Title: Tb927.3.1920 – General negative regulator of transcription subunit 5 in Trypanosoma brucei

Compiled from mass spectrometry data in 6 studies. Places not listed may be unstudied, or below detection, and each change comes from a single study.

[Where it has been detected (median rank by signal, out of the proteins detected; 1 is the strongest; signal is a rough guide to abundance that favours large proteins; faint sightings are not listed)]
  bloodstream form  #560 of 3900 (1 study)
  cultured cells  #970 of 3700 (4 studies, 700 to 1200)

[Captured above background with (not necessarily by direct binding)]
  ALPH1-TurboID (endogenous) vs parental cells without TurboID — streptavidin pull-downs from procyclic Trypanosoma brucei cells — quantified only in ALPH1 endogenous (n=2)